Title: Trypanosoma cruzi Tc00.1047053507001.110 (Galactokinase-like protein, putative)

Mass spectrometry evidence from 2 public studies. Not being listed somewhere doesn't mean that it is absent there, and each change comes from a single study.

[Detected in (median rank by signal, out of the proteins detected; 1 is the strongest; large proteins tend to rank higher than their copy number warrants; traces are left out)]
• epimastigotes  rank 670 of 7500 (1 study)
• amastigotes  rank 980 of 4700 (1 study)
• trypomastigotes  rank 1000 of 3400 (1 study)
• cultured cells  rank 1000 of 1900 (1 study)
• cultured cells  rank 1100 of 1900 (1 study)